## Solanum lycopersicum ACB domain-containing protein (LOC101245975)

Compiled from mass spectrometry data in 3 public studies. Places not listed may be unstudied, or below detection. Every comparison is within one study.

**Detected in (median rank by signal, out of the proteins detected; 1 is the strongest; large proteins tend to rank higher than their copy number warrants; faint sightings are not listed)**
  stamen: #380 of 2100 (1 study)
  leaf: #880 of 2100 (1 study)

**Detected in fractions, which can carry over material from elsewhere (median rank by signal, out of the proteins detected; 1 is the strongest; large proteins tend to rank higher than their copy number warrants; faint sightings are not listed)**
  phloem exudate: #23 of 1900 (1 study)